# Negative cofactor 2 complex subunit beta (NCB2), Saccharomyces cerevisiae

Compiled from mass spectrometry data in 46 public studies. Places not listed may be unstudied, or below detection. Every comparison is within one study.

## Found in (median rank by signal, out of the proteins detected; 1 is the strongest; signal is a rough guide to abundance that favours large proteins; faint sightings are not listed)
* colonies — no. 850 of 2500 (1 study)
* cultured cells — no. 1600 of 3600 (43 studies, middle half 1400 to 1800)

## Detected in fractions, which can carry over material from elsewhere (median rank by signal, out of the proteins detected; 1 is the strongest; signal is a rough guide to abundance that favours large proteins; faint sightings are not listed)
* cultured cells, nucleus — no. 330 of 3300 (1 study)

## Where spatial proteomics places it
* nucleus — yeast cells

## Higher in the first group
* clarified lysate of Saccharomyces cerevisiae BY4742 cells from log-phase culture | desiccated and rehydrated soluble fraction vs total lysate | 1.7-fold (n=3)
* whole cells of Saccharomyces cerevisiae strain BY4741 | oleate vs glucose as carbon source | 1.6-fold (n=4)

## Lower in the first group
* chromatin fraction of alpha-factor G1-arrested Saccharomyces cerevisiae cells | Zeocin vs untreated, in wild-type cells | 2.5-fold (n=3)
* Saccharomyces cerevisiae W303-derived yeast cells | atg13 deletion vs wild type, both under nitrogen starvation | 1.6-fold (n=3)
* Saccharomyces cerevisiae W303-derived yeast cells | atg13 pho81 double deletion vs wild type, both under nitrogen starvation | 1.6-fold (n=3)

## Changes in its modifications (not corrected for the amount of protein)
* S145 phosphorylation (Q92317): Saccharomyces cerevisiae cells grown in SD medium | 8 days of starvation vs exponential growth, both untreated | 2.9-fold higher (n=3)